# Sus scrofa XP_001928988 – ribonuclease UK114

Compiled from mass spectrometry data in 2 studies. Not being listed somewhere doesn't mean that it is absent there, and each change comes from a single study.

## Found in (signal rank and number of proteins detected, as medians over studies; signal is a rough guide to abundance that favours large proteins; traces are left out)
liver; rank 80 of 1500 (1 study)
adenohypophysis; rank 1800 of 2600 (1 study)

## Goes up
GHR knockout vs wild type — adenohypophysis of 6-month-old pigs — 1.8x (n=4)